## Bacillus subtilis pyrH (Uridylate kinase)

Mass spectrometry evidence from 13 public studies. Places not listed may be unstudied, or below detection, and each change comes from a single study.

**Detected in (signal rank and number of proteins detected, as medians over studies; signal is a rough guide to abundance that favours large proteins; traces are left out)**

  cultured cells	#250 of 1700 (8 studies, middle half 160 to 380)
  spores and germinating cells	#360 of 1500 (1 study)
  pellicle biofilm	#500 of 2500 (1 study)
  spores	#420 of 1500 (2 studies, 410 to 440)

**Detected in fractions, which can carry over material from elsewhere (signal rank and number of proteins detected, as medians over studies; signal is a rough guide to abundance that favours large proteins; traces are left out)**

  cultured cells, soluble fraction	#200 of 1700 (1 study)
  cultured cells, cytosol	#210 of 1100 (1 study)

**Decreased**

  transition phase vs late exponential phase, wild type — Bacillus subtilis 168 cells grown in LB — 1.6-fold (n=4)